CYP20A1, Uncharacterized protein, Gallus gallus

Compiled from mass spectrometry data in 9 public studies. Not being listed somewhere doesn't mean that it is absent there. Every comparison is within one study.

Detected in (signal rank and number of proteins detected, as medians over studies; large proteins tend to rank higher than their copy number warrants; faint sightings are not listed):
* DT40 cells; rank 1200 of 5100 (2 studies, 1100 to 1200)
* chondrogenic micromass culture; rank 1500 of 5900 (1 study)
* embryonic fibroblasts; rank 1000 of 2300 (1 study)
* midbrain; rank 1700 of 5800 (1 study)
* liver; rank 2600 of 5300 (1 study)
* brain; rank 3500 of 6300 (1 study)
* bursa of Fabricius (Gallus gallus with Reticuloendotheliosis virus); rank 3700 of 5600 (1 study)

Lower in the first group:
* chondrogenic micromass cultures from chicken embryonic limb bud chondroprogenitor cells | day 6 vs day 1 of chondrogenic culture | 2.9× (n=3)

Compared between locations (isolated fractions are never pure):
* Gallus gallus embryo cells | migrasomes (collagen) vs cell body | 3.4× higher (n=3)